Oxypeucedanin

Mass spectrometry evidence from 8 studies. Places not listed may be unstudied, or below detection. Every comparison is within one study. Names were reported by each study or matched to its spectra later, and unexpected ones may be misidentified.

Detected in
• leaf (Citrus) | 1 study
• dried fruit (Citrus limon) | 1 study
• fruit peel (Citrus limon) | 1 study
• fruit peel (Citrus x meyeri) | 1 study
• fruit peel (Citrus x paradisi) | 1 study
• mixed tissues (Ficus carica) | 1 study
• dried herb (Petroselinum crispum) | 1 study
• herb salt (food metagenome) | 1 study
• fruit juice (food metagenome) | 1 study
• beverage (various beverage source organisms) | 1 study